== Caenorhabditis elegans CELE_Y69H2.3 (Follistatin-like domain-containing protein) ==

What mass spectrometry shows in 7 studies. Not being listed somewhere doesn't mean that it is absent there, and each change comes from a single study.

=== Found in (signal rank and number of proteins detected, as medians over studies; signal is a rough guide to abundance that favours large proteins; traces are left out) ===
• adult worm | no. 750 of 1900 (1 study)
• whole animal | no. 1000 of 3300 (2 studies, 940 to 1100)
• whole body | no. 1300 of 4700 (3 studies)

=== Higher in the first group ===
• adult day 10 vs adult day 1 [single whole adult Caenorhabditis elegans worms]: 5.3× (n=10)
• adult day 5 vs adult day 1 [single whole adult Caenorhabditis elegans worms]: 3.6× (n=11)
• UV-B (60 mJ/cm2, 6 h) vs mock treatment [whole L1 larvae of Caenorhabditis elegans (wild type N2)]: 1.6× (n=5)
• UV-B (60 mJ/cm2, 6 h) vs mock treatment [whole L1 larvae of Caenorhabditis elegans lin-52(n771) mutants]: 2× (n=5)
• day 5 vs day 1 of adulthood, wild type [whole adult C. elegans worms]: 2.5× (n=4)
• day 15 vs day 1 of adulthood, wild type [whole adult C. elegans worms]: 5.9× (n=4)
• daf-2(e1370) vs wild type, both at day 15 of adulthood [whole adult C. elegans worms]: 2.8× (n=4)

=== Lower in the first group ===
• mobility class C vs mobility class A [single whole aged Caenorhabditis elegans worms]: 1.8× (n=10)
• mobility class C vs mobility class B [single whole aged Caenorhabditis elegans worms]: 1.9× (n=10)